== F420-dependent formate dehydrogenase 1 subunit alpha (fdhA1) in Methanococcus maripaludis ==

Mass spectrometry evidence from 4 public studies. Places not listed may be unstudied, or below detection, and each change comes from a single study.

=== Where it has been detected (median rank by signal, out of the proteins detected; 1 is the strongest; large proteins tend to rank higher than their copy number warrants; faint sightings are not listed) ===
  cultured cells  rank 24 of 710 (4 studies, 16 to 300)
  cultured cells (Methanococcus maripaludis with Desulfovibrio vulgaris)  rank 52 of 3000 (1 study)

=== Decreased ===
  HR2 coculture sample 300 vs ancestral coculture [syntrophic coculture of Methanococcus maripaludis and Desulfovibrio vulgaris]: 5.1× (n=5)
  HR2 coculture sample 1000 vs ancestral coculture [syntrophic coculture of Methanococcus maripaludis and Desulfovibrio vulgaris]: 3.5× (n=5)